## Gallus gallus TMED7 – GOLD domain-containing protein

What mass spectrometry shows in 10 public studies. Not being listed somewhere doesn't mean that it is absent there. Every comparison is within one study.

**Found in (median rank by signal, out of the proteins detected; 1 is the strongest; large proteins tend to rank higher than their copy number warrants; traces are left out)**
• liver; rank 550 of 5300 (1 study)
• chondrogenic micromass culture; rank 960 of 5900 (1 study)
• midbrain; rank 1100 of 5800 (1 study)
• DT40 cells; rank 1200 of 5100 (2 studies, 1100 to 1300)
• bursa of Fabricius (Gallus gallus with Reticuloendotheliosis virus); rank 1400 of 5600 (1 study)
• brain; rank 1500 of 6300 (1 study)
• embryonic fibroblasts; rank 920 of 2300 (1 study)
• breast muscle; rank 890 of 1300 (1 study)

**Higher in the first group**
• day 15 vs day 1 of chondrogenic culture — chondrogenic micromass cultures from chicken embryonic limb bud chondroprogenitor cells — 3.9x (n=3)
• day 6 vs day 1 of chondrogenic culture — chondrogenic micromass cultures from chicken embryonic limb bud chondroprogenitor cells — 2.1x (n=3)

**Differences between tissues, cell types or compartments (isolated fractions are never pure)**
• migrasomes (collagen) vs cell body — Gallus gallus embryo cells — 3.2x higher (n=3)